**CCKBR (Gastrin/cholecystokinin type B receptor), Homo sapiens [P32239]**

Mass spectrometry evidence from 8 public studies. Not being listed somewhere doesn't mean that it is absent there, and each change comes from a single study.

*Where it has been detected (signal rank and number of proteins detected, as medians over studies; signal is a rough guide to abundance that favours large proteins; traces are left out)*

- A431/CCKBR cells — rank 1400 of 3500 (1 study)
- hESC-derived organoids — rank 2800 of 7200 (1 study)
- AML cells — rank 3900 of 6600 (1 study)
- embryoid bodies — rank 5400 of 8900 (1 study)
- foreskin fibroblasts — rank 5700 of 8800 (1 study)
- iPSC-derived cardiomyocytes — rank 7200 of 11000 (1 study)

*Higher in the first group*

- human A549 lung adenocarcinoma cells; bleomycin (60 ug/mL, 72 h) vs DMSO control: 1.8-fold (n=5)
- embryoid bodies differentiated from human H9 embryonic stem cells vs human H9 embryonic stem cells; embryoid body differentiation vs undifferentiated stem cells: 1.5-fold (n=3)
- embryoid bodies differentiated from human HS980 embryonic stem cells vs human HS980 embryonic stem cells; embryoid body differentiation vs undifferentiated stem cells: 5.1-fold (n=3)
- human Ff-I01 iPSCs differentiated into hepatocyte-like cells in 2D culture; day 4 of differentiation vs day 0 iPSCs: 8-fold (n=2)
- human Ff-I01 iPSCs differentiated into hepatocyte-like cells in 2D culture; day 7 of differentiation vs day 0 iPSCs: 17-fold (n=3)
- human Ff-I01 iPSCs differentiated into hepatocyte-like cells in 2D culture; day 9 of differentiation vs day 0 iPSCs: 18-fold (n=3)
- human Ff-I01 iPSCs differentiated into hepatocyte-like cells in 2D culture; day 11 of differentiation vs day 0 iPSCs: 21-fold (n=3)
- human Ff-I01 iPSCs differentiated into hepatocyte-like cells in 2D culture; day 13 of differentiation vs day 0 iPSCs: 14-fold (n=3)

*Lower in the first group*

- human acute myeloid leukaemia cells; TGS1 knockdown vs control shRNA: 6.2-fold (n=3)

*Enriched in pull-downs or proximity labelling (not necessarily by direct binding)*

- cell surface of human 293T cells; biotinylated glycoproteins vs non-biotinylated background, TECPR2 mutant cells: 45-fold (n=4)